# Caenorhabditis elegans Coiled-coil domain-containing protein 51 (CELE_ZC477.3) [H2KZ70]

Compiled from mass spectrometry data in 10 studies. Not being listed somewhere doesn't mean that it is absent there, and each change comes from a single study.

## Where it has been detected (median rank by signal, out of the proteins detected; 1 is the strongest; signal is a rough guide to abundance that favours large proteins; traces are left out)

• young adult | no. 1600 of 5200 (2 studies, 1500 to 1700)
• whole organism | no. 2100 of 5100 (3 studies, 1900 to 2700)
• whole animal | no. 2700 of 6000 (1 study)
• whole body | no. 3400 of 5100 (2 studies, 3300 to 3500)

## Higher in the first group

• adult day 12 vs adult day 2, both control RNAi [whole adult Caenorhabditis elegans worms fed E. coli HT115]: 1.6x (n=5)

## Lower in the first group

• added Sip1 vs no added chaperone [insoluble fraction of lysate from non-synchronized hsp-17 deletion Caenorhabditis elegans heated at 37 °C]: 3.2x (n=4)

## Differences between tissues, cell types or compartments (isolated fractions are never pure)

• gonad vs intestine, tissue pooled from five worms [Caenorhabditis elegans]: 4.3x lower (n=4)